## Saccharomyces cerevisiae HIS6, 1-(5-phosphoribosyl)-5-[(5-phosphoribosylamino)methylideneamino] imidazole-4-carboxamide isomerase

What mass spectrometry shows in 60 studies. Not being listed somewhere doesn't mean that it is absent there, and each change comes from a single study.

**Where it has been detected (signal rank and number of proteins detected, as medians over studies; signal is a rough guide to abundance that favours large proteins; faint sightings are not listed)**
- cultured cells — no. 1400 of 3500 (57 studies, middle half 1200 to 1700)

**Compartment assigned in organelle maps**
- cytosol — yeast cells

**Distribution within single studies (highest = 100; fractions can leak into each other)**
- fractions of cultured cells: whole 100, carbonate-washed membranes 27, crude membranes 27, ER membranes, Rtn1 immunoisolation 12
- fractions of cultured cells: cytosol 100, 6,000 g pellet 19, 12,000 g pellet 18, 1,000 g pellet 16, down to 78,000 g pellet 8

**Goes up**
- psr1 psr2 double deletion vs wild type — Saccharomyces cerevisiae P1 strain colonies grown 4 days on GMA medium — 1.9-fold (n=3)
- desiccated and rehydrated soluble fraction vs total lysate — clarified lysate of Saccharomyces cerevisiae BY4742 cells from log-phase culture — 1.7-fold (n=3)

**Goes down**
- tunicamycin (4 h) vs untreated — wild-type Saccharomyces cerevisiae cells grown in SCD medium — 1.8-fold (n=4)
- 46 °C for 10 min vs 25 °C — soluble fraction of Saccharomyces cerevisiae cultures — quantified only in 25 °C (n=3)
- 46 °C for 30 min vs 25 °C — soluble fraction of Saccharomyces cerevisiae cultures — quantified only in 25 °C (n=3)
- 37 °C for 60 min vs 25 °C, Hsf1-depleted Msn2/4-deleted cells — Saccharomyces cerevisiae cells — 2.8-fold (n=3)
- ethanol vs glucose as carbon source, wild type — Saccharomyces cerevisiae cells — 2.9-fold (n=4)

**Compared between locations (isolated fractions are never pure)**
- Elo3-isolated ER membranes vs whole cell lysate — Saccharomyces cerevisiae cells expressing Elo3 bait grown in SCD complete medium — 5.4-fold lower (n=3)
- Rtn1-isolated ER membranes vs whole cell lysate — Saccharomyces cerevisiae cells expressing Rtn1 bait grown in SCD complete medium — 4.9-fold lower (n=3)